Title: Sus scrofa XP_003124794.2 (elongin-B)

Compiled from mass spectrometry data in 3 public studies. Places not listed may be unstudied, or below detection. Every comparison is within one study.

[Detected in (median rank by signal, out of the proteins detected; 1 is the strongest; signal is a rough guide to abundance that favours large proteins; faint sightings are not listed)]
muscle satellite cells  rank 530 of 2700 (1 study)
skeletal muscle (upper arm)  rank 560 of 1600 (1 study)
skeletal muscle (thigh)  rank 580 of 1700 (1 study)
triceps brachii muscle  rank 460 of 950 (1 study)
skeletal muscle  rank 670 of 1800 (2 studies, 650 to 690)
heart  rank 660 of 1700 (1 study)
biceps femoris muscle  rank 540 of 910 (1 study)